**RPL28 (Large ribosomal subunit protein uL15) in Candida albicans**

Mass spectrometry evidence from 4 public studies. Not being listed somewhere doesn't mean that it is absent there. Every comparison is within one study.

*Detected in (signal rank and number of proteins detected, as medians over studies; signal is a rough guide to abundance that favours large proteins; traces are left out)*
cultured cells  rank 34 of 3600 (3 studies, 29 to 57)
bone marrow-derived macrophages (Mus musculus with Candida albicans)  rank 400 of 9300 (1 study)

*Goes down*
Candida albicans SC5314 cells | Lee medium vs YNB minimal medium | 1.7x (n=4)